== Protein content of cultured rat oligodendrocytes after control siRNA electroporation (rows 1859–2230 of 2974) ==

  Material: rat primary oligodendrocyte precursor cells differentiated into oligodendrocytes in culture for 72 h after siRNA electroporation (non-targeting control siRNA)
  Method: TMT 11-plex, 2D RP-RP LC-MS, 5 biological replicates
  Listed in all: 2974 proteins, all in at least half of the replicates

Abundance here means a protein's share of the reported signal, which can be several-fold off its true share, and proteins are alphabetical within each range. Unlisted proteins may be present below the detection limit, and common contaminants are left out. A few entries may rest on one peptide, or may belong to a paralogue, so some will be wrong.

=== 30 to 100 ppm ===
Mitochondrial potassium channel ATP-binding subunit (Abcb8); Adenosine deaminase (Ada); Afadin (Afdn); Adenylate kinase 4, mitochondrial (Ak4); A-kinase anchor protein 8 (Akap8); Dol-P-Glc:Glc(2)Man(9)GlcNAc(2)-PP-Dol alpha-1,2-glucosyltransferase (Alg10b); N-acetylglucosamine-6-phosphate deacetylase (Amdhd2); Armadillo repeat-containing X-linked protein 3 (Armcx3); Sodium/potassium-transporting ATPase subunit alpha-3 (Atp1a3).
Sodium/potassium-transporting ATPase subunit beta-3 (Atp1b3); Calcium-dependent secretion activator 1 (Cadps); Calcium-binding and coiled-coil domain-containing protein 1 (Calcoco1); Calcium/calmodulin-dependent protein kinase type II subunit beta (Camk2b); Cullin-associated NEDD8-dissociated protein 2 (Cand2); Calpastatin (Cast); Copper chaperone for superoxide dismutase (Ccs); CD81 antigen (Cd81); Hsp90 co-chaperone Cdc37-like 1 (Cdc37l1).
Cdc42 effector protein 1 (Cdc42ep1); Cyclin-dependent kinase 17 (Cdk17); Choline kinase alpha (Chka); Chromatin target of PRMT1 protein (Chtop); Cap-specific mRNA (nucleoside-2'-O-)-methyltransferase 1 (Cmtr1); Ubiquinone biosynthesis monooxygenase COQ6, mitochondrial (Coq6); Protein disulfide isomerase Creld2 (Creld2); Casein kinase I isoform gamma-3 (Csnk1g3); Chondroitin sulfate proteoglycan 4 (Cspg4).
Homeobox protein cut-like 1 (Cux1); DENN domain-containing protein 11 (Dennd11); Disks large homolog 3 (Dlg3); DnaJ homolog subfamily C member 2 (Dnajc2); DNA (cytosine-5)-methyltransferase 3A (Dnmt3a); tRNA-dihydrouridine(47) synthase [NAD(P)(+)]-like (Dus3l); EF-hand domain-containing protein D2 (Efhd2); EH domain-containing protein 2 (Ehd2); Interferon-induced, double-stranded RNA-activated protein kinase (Eif2ak2).
Eukaryotic translation initiation factor 2 subunit 3, Y-linked (Eif2s3y); Elongator complex protein 6 (Elp6); Epoxide hydrolase 1 (Ephx1); Exosome complex component RRP45 (Exosc9); Fasciculation and elongation protein zeta-1 (Fez1); FERM domain-containing protein 8 (Frmd8); Gamma-aminobutyric acid receptor-associated protein-like 1 (Gabarapl1); Glutaminase kidney isoform, mitochondrial (Gls); Golgin subfamily A member 7 (Golga7).
Golgi SNAP receptor complex member 2 (Gosr2); Protein GPR107 (Gpr107); G-protein coupled receptor 37-like 1 (Gpr37l1); Glutathione peroxidase 1 (Gpx1); GRAM domain-containing protein 2B (Gramd2b); Glutamate receptor ionotropic, delta-2 (Grid2); Glutathione S-transferase A6 (Gsta6); Hydroxyacylglutathione hydrolase, mitochondrial (Hagh); Protein Hikeshi (Hikeshi).
Integrator complex subunit 14 (Ints14); Importin-13 (Ipo13); Probable E3 ubiquitin-protein ligase IRF2BPL (Irf2bpl); T-cell immunomodulatory protein (Itfg1); Protein IWS1 homolog (Iws1); Junctional adhesion molecule C (Jam3); Kinesin-like protein KIF3C (Kif3c); Kinesin heavy chain isoform 5A (Kif5a); Alpha-mannosidase 2C1 (Man2c1).
Calcium uptake protein 1, mitochondrial (Micu1); Malonyl-CoA decarboxylase, mitochondrial (Mlycd); Mortality factor 4-like protein 2 (Morf4l2); Large ribosomal subunit protein uL22m (Mrpl22); Large ribosomal subunit protein uL24m (Mrpl24); Nucleoporin NDC1 (Ndc1); Protein NDRG2 (Ndrg2); Protein NDRG3 (Ndrg3); 5'-nucleotidase (Nt5e).
Nuclear pore complex protein Nup50 (Nup50); Nucleoporin p58/p45 (Nup58); OCIA domain-containing protein 1 (Ociad1); Platelet-activating factor acetylhydrolase 2, cytoplasmic (Pafah2); Alpha-parvin (Parva); Peroxisomal trans-2-enoyl-CoA reductase (Pecr); Peflin (Pef1); Protein pelota homolog (Pelo); Pyroglutamyl-peptidase 1 (Pgpep1).
Phosphatidylinositol 5-phosphate 4-kinase type-2 beta (Pip4k2b); Phosphatidylinositol 5-phosphate 4-kinase type-2 gamma (Pip4k2c); Pirin (Pir); Plasmolipin (Pllp); Procollagen-lysine,2-oxoglutarate 5-dioxygenase 1 (Plod1); RNA-binding protein PNO1 (Pno1); Peptidyl-prolyl cis-trans isomerase G (Ppig); Neurabin-1 (Ppp1r9a); Lysosomal thioesterase PPT2 (Ppt2).
Polyglutamine-binding protein 1 (Pqbp1); Prolyl endopeptidase-like (Prepl); Interferon-inducible double-stranded RNA-dependent protein kinase activator A (Prkra); Phosphatidylglycerophosphatase and protein-tyrosine phosphatase 1 (Ptpmt1); Peroxisomal membrane protein 4 (Pxmp4); UPF0235 protein C15orf40 homolog (Q505I4); Prenylated Rab acceptor protein 1 (Rabac1); Rab GTPase-binding effector protein 2 (Rabep2); ATP-dependent DNA helicase Q1 (Recql).
Rho-related GTP-binding protein RhoB (Rhob); E3 ubiquitin-protein ligase RNF123 (Rnf123); E3 ubiquitin-protein ligase RNF13 (Rnf13); Replication protein A 32 kDa subunit (Rpa2); RUS family member 1 (Rusf1); Signal peptidase complex catalytic subunit SEC11C (Sec11c); Splicing factor 3B subunit 4 (Sf3b4); Nucleotide exchange factor SIL1 (Sil1); Excitatory amino acid transporter 3 (Slc1a1).
Sodium-coupled neutral amino acid symporter 2 (Slc38a2); SWI/SNF-related matrix-associated actin-dependent regulator of chromatin subfamily A containing DEAD/H box 1 (Smarcad1); Small integral membrane protein 12 (Smim12); Vacuolar-sorting protein SNF8 (Snf8); U1 small nuclear ribonucleoprotein C (Snrpc); Sequestosome-1 (Sqstm1); Syntaxin-4 (Stx4); Synapsin-1 (Syn1); Synergin gamma (Synrg).
Transgelin-3 (Tagln3); Mitochondrial import inner membrane translocase subunit Tim9 (Timm9); Putative divalent cation/proton antiporter TMEM165 (Tmem165); Transmembrane protein 245 (Tmem245); Trafficking protein particle complex subunit 2-like protein (Trappc2l); TLR4 interactor with leucine rich repeats (Tril); TSC22 domain family protein 4 (Tsc22d4); Elongation factor Ts, mitochondrial (Tsfm); Tubulin gamma-1 chain (Tubg1).
Ubiquitin-conjugating enzyme E2 Z (Ube2z); Uridine-cytidine kinase 2 (Uck2); Ufm1-specific protease 2 (Ufsp2); Protein unc-45 homolog A (Unc45a); Spermatogenesis-defective protein 39 homolog (Vipas39); Vacuolar protein sorting-associated protein 33A (Vps33a); Vesicle transport through interaction with t-SNAREs homolog 1B (Vti1b); WASH complex subunit 1 (Washc1); WD repeat-containing protein 91 (Wdr91).
WD repeat domain phosphoinositide-interacting protein 2 (Wipi2).

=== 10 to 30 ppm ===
L-aminoadipate-semialdehyde dehydrogenase-phosphopantetheinyl transferase (Aasdhppt); Protein AATF (Aatf); Protein ABHD1 (Abhd1); A-kinase anchor protein 2 (Akap2); 1,5-anhydro-D-fructose reductase (Akr1e2); RAC-alpha serine/threonine-protein kinase (Akt1); Aldehyde dehydrogenase family 16 member A1 (Aldh16a1); Aldehyde dehydrogenase X, mitochondrial (Aldh1b1); RNA demethylase ALKBH5 (Alkbh5); Angiomotin-like protein 2 (Amotl2); Ankyrin repeat and LEM domain-containing protein 2 (Ankle2); Apolipoprotein D (Apod); Serine/threonine-protein kinase A-Raf (Araf); ADP-ribosylation factor GTPase-activating protein 3 (Arfgap3); Rho guanine nucleotide exchange factor 28 (Arhgef28); ADP-ribosylation factor-like protein 5A (Arl5a); Arf-GAP with SH3 domain, ANK repeat and PH domain-containing protein 1 (Asap1); Atlastin-1 (Atl1); ATP synthase F(0) complex subunit k, mitochondrial (Atp5mk); BRISC and BRCA1-A complex member 1 (Babam1); BAG family molecular chaperone regulator 1 (Bag1); BAR/IMD domain-containing adapter protein 2 (Baiap2); Branched-chain alpha-ketoacid dehydrogenase kinase (Bckdk); B-cell lymphoma/leukemia 10 (Bcl10); Bcl-2-like protein 1 (Bcl2l1); BET1-like protein (Bet1l); UPF0696 protein C11orf68 homolog (Bles03); Vesicle transport protein SEC20 (Bnip1); Protein BUD31 homolog (Bud31); Carbonic anhydrase-related protein (Ca8).
Non-muscle caldesmon (Cald1); Calcium/calmodulin-dependent protein kinase type II subunit gamma (Camk2g); Histone-arginine methyltransferase CARM1 (Carm1); Caspase-6 (Casp6); Coiled-coil domain-containing protein 134 (Ccdc134); Coiled-coil domain-containing protein 43 (Ccdc43); CD276 antigen (Cd276); Translation initiation factor eIF2 assembly protein (Cdc123); Anaphase-promoting complex subunit CDC26 (Cdc26); Cyclin-dependent kinase 1 (Cdk1); Cyclin-dependent kinase 7 (Cdk7); CDKN2A-interacting protein (Cdkn2aip); Cadherin EGF LAG seven-pass G-type receptor 3 (Celsr3); Centrosomal protein of 95 kDa (Cep95); Craniofacial development protein 1 (Cfdp1); MICOS complex subunit Mic25 (Chchd6); Rab proteins geranylgeranyltransferase component A 1 (Chm); CAP-Gly domain-containing linker protein 1 (Clip1); Dual specificity protein kinase CLK3 (Clk3); CCR4-NOT transcription complex subunit 11 (Cnot11); COMM domain-containing protein 5 (Commd5); Atypical kinase COQ8B, mitochondrial (Coq8b); Cytochrome c oxidase assembly protein COX14 (Cox14); Palmitoyl thioesterase CPT1C (Cpt1c); Cysteine-rich protein 2 (Crip2); Cleavage stimulation factor subunit 1 (Cstf1); C-terminal-binding protein 2 (Ctbp2); Cathepsin B (Ctsb); Spliceosome-associated protein CWC27 homolog (Cwc27); Neuronal migration protein doublecortin (Dcx).
Sphingolipid delta(4)-desaturase DES1 (Degs1); DnaJ homolog subfamily C member 16 (Dnajc16); Deoxyhypusine hydroxylase (Dohh); Endothelin-converting enzyme 1 (Ece1); eIF-2-alpha kinase GCN2 (Eif2ak4); Eukaryotic translation initiation factor 2D (Eif2d); General transcription and DNA repair factor IIH helicase/translocase subunit XPB (Ercc3); Ena/VASP-like protein (Evl); Fatty-acid amide hydrolase 1 (Faah); FAS-associated factor 2 (Faf2); FAST kinase domain-containing protein 2, mitochondrial (Fastkd2); F-box/LRR-repeat protein 20 (Fbxl20); Protein fem-1 homolog A (Fem1a); Pre-mRNA 3'-end-processing factor FIP1 (Fip1l1); Peptidyl-prolyl cis-trans isomerase FKBP9 (Fkbp9); pre-rRNA 2'-O-ribose RNA methyltransferase FTSJ3 (Ftsj3); Alpha-(1,6)-fucosyltransferase (Fut8); Frataxin, mitochondrial (Fxn); UAP56-interacting factor (Fyttd1); N-acetylgalactosamine-6-sulfatase (Galns); Geranylgeranyl pyrophosphate synthase (Ggps1); Glutaredoxin-1 (Glrx); Glutaredoxin-2, mitochondrial (Glrx2); Mannose-1-phosphate guanylyltransferase regulatory subunit alpha (Gmppa); Golgi integral membrane protein 4 (Golim4); Metabotropic glutamate receptor 5 (Grm5); Metabotropic glutamate receptor 7 (Grm7); Glutamate-rich WD repeat-containing protein 1 (Grwd1); Glutathione S-transferase alpha-4 (Gsta4); Transcription initiation factor IIA subunit 2 (Gtf2a2).
General transcription factor IIF subunit 1 (Gtf2f1); Glycogenin-1 (Gyg1); High mobility group nucleosome-binding domain-containing protein 3 (Hmgn3); High mobility group nucleosome-binding domain-containing protein 5 (Hmgn5); HSPB1-associated protein 1 (Hspbap1); E3 ubiquitin-protein ligase HUWE1 (Huwe1); Protein jagunal homolog 1 (Jagn1); KN motif and ankyrin repeat domain-containing protein 2 (Kank2); Voltage-gated potassium channel subunit beta-2 (Kcnab2); BTB/POZ domain-containing adapter for CUL3-mediated RhoA degradation protein 3 (Kctd10); Kinesin heavy chain isoform 5C (Kif5c); Kelch-like protein 20 (Klhl20); Galectin-8 (Lgals8); Phospholysine phosphohistidine inorganic pyrophosphate phosphatase (Lhpp); DNA ligase 1 (Lig1); Volume-regulated anion channel subunit LRRC8A (Lrrc8a); Leucine-rich repeat flightless-interacting protein 2 (Lrrfip2); Mitogen-activated protein kinase kinase kinase 7 (Map3k7); MAP kinase-activated protein kinase 3 (Mapkapk3); Mediator of RNA polymerase II transcription subunit 23 (Med23); Mediator of RNA polymerase II transcription subunit 28 (Med28); Protein MEMO1 (Memo1); Menin (Men1); Mitofusin-2 (Mfn2); MICAL-like protein 1 (Micall1); Mid1-interacting protein 1 (Mid1ip1); Ubiquitin carboxyl-terminal hydrolase MINDY-1 (Mindy1); Mortality factor 4-like protein 1 (Morf4l1); Mitochondrial inner membrane protein Mpv17 (Mpv17); Large ribosomal subunit protein uL14m (Mrpl14).
Large ribosomal subunit protein bL17m (Mrpl17); Large ribosomal subunit protein uL2m (Mrpl2); Large ribosomal subunit protein mL42 (Mrpl42); Small ribosomal subunit protein mS26 (Mrps26); NADH-ubiquinone oxidoreductase chain 5 (Mt-nd5); Unconventional myosin-IXa (Myo9a); NAD kinase 2, mitochondrial (Nadk2); Merlin (Nf2); Nuclear transcription factor Y subunit gamma (Nfyc); Neuroligin-2 (Nlgn2); GTPase NRas (Nras); Cytosolic Fe-S cluster assembly factor NUBP2 (Nubp2); Nucleoporin NUP35 (Nup35); Nuclear pore complex protein Nup85 (Nup85); RNA polymerase II-associated factor 1 homolog (Paf1); Polyadenylate-binding protein-interacting protein 2 (Paip2); Programmed cell death protein 10 (Pdcd10); Dual specificity calcium/calmodulin-dependent 3',5'-cyclic nucleotide phosphodiesterase 1C (Pde1c); [Pyruvate dehydrogenase (acetyl-transferring)] kinase isozyme 2, mitochondrial (Pdk2); Chronophin (Pdxp); Peroxisomal ATPase PEX6 (Pex6); Phosphorylated adapter RNA export protein (Phax); Phosphatidylinositol 4-kinase beta (Pi4kb); Phosphatidylserine decarboxylase proenzyme, mitochondrial (Pisd); Pyruvate kinase PKLR (Pklr); 1-phosphatidylinositol 4,5-bisphosphate phosphodiesterase beta-1 (Plcb1); 1-phosphatidylinositol 4,5-bisphosphate phosphodiesterase beta-3 (Plcb3); Phospholipid phosphatase 3 (Plpp3); Podocalyxin (Podxl); Protein O-glucosyltransferase 3 (Poglut3).
DNA polymerase delta catalytic subunit (Pold1); Amidophosphoribosyltransferase (Ppat); Serine/threonine-protein phosphatase PP1-gamma catalytic subunit (Ppp1cc); 5'-AMP-activated protein kinase subunit beta-1 (Prkab1); Protein kinase C iota type (Prkci); Major prion protein (Prnp); Pre-mRNA-splicing factor 38B (Prpf38b); 26S proteasome non-ATPase regulatory subunit 10 (Psmd10); Receptor-type tyrosine-protein phosphatase S (Ptprs); Ral GTPase-activating protein subunit beta (Ralgapb); Rap guanine nucleotide exchange factor 2 (Rapgef2); RNA-binding protein 34 (Rbm34); RNA-binding protein 45 (Rbm45); Inactive rhomboid protein 1 (Rhbdf1); 2-iminobutanoate/2-iminopropanoate deaminase (Rida); Ribosomal oxygenase 2 (Riox2); Regulator of microtubule dynamics protein 3 (Rmdn3); E3 ubiquitin-protein ligase RING2 (Rnf2); RNA polymerase II-associated protein 1 (Rpap1); Ribosomal protein S6 kinase beta-1 (Rps6kb1); Store-operated calcium entry-associated regulatory factor (Saraf); Sarcosine dehydrogenase, mitochondrial (Sardh); SR-related and CTD-associated factor 4 (Scaf4); Selenocysteine lyase (Scly); Protein SDA1 homolog (Sdad1); Selenoprotein F (Selenof); Neuronal-specific septin-3 (Septin3); Sideroflexin-3 (Sfxn3); Solute carrier family 12 member 4 (Slc12a4); Mitochondrial adenyl nucleotide antiporter SLC25A25 (Slc25a25).
Mitochondrial basic amino acids transporter (Slc25a29); Solute carrier family 38 member 10 (Slc38a10); Sodium-coupled neutral amino acid transporter 3 (Slc38a3); Sodium- and chloride-dependent creatine transporter 1 (Slc6a8); Large neutral amino acids transporter small subunit 1 (Slc7a5); Sodium/hydrogen exchanger 1 (Slc9a1); Mothers against decapentaplegic homolog 4 (Smad4); SWI/SNF-related matrix-associated actin-dependent regulator of chromatin subfamily A-like protein 1 (Smarcal1); Small integral membrane protein 20 (Smim20); Cytospin-A (Specc1l); Signal peptide peptidase-like 2B (Sppl2b); SPRY domain-containing protein 4 (Spryd4); SPRY domain-containing protein 7 (Spryd7); Polyprenal reductase (Srd5a3); Serine racemase (Srr); Single-stranded DNA-binding protein, mitochondrial (Ssbp1); Translocon-associated protein subunit delta (Ssr4); RNA polymerase II subunit A C-terminal domain phosphatase SSU72 (Ssu72); Signal transducing adapter molecule 2 (Stam2); Serine/threonine-protein kinase 24 (Stk24); Surfeit locus protein 1 (Surf1); Transgelin (Tagln); Serine/threonine-protein kinase TAO3 (Taok3); Transducin beta-like protein 3 (Tbl3); T-complex protein 11-like protein 2 (Tcp11l2); THO complex subunit 5 homolog (Thoc5); BOS complex subunit TMEM147 (Tmem147); Transmembrane protein 186 (Tmem186); Transmembrane protein 214 (Tmem214); Transmembrane protein 230 (Tmem230).
Thioredoxin-related transmembrane protein 2 (Tmx2); Torsin-1A-interacting protein 1 (Tor1aip1); Thiosulfate sulfurtransferase (Tst); Tetratricopeptide repeat protein 9C (Ttc9c); Tubulin--tyrosine ligase (Ttl); Thioredoxin, mitochondrial (Txn2); Splicing factor U2AF 26 kDa subunit (U2af1l4); Polyubiquitin-B (Ubb); NEDD8-conjugating enzyme UBE2F (Ube2f); E3 ubiquitin-protein ligase UBR5 (Ubr5); UDP-glucuronosyltransferase 1A8 (Ugt1a8); Cytochrome b-c1 complex subunit 8 (Uqcrq); Upstream stimulatory factor 2 (Usf2); Ubiquitin carboxyl-terminal hydrolase 48 (Usp48); Ubiquitin carboxyl-terminal hydrolase 54 (Usp54); U3 small nucleolar RNA-associated protein 25 homolog (Utp25); Valine--tRNA ligase, mitochondrial (Vars2); Vitamin K epoxide reductase complex subunit 1-like protein 1 (Vkorc1l1); Vesicle transport through interaction with t-SNAREs homolog 1A (Vti1a); WD repeat-containing protein 81 (Wdr81); Protein YIPF4 (Yipf4); YTH domain-containing protein 1 (Ythdc1); Zinc finger CCCH domain-containing protein 14 (Zc3h14); Zinc finger CCCH domain-containing protein 18 (Zc3h18); Zinc finger CCCH-type antiviral protein 1 (Zc3hav1); Zinc finger protein 37 (Zfp37).